# Aedes aegypti 5578121 – Proteasome subunit beta

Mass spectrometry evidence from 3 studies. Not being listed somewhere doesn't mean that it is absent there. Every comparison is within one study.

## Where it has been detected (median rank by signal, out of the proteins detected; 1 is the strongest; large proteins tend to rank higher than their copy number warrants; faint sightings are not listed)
* Aag-2 cells (Aedes aegypti with Chikungunya virus) — #450 of 1300 (1 study)
* testis (Aedes aegypti with Wolbachia pipientis) — #620 of 2400 (1 study)
* Aag-2 cells — #500 of 1400 (1 study)
* larva — #460 of 860 (1 study)
* embryo (Aedes aegypti with Wolbachia pipientis) — #520 of 1000 (1 study)